Title: Saa4 (Serum amyloid A protein) in Rattus norvegicus [Q5M878]

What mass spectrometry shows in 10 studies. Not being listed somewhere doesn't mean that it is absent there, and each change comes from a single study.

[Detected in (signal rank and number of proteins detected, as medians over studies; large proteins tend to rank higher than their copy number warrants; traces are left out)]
* blood plasma [rank 120 of 190 (1 study)]
* skin [rank 270 of 780 (1 study)]
* cerebrospinal fluid [rank 320 of 990 (1 study)]
* heart [rank 2200 of 4300 (4 studies, 1100 to 3000)]
* heart left ventricle [rank 2000 of 3400 (1 study)]
* brain [rank 2700 of 3900 (1 study)]

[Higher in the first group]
* 4 h after 13.5 min ischemia-reperfusion vs early time point, without preconditioning [left ventricular myocardium of adult male Sprague-Dawley rats]: 2.7-fold (n=8)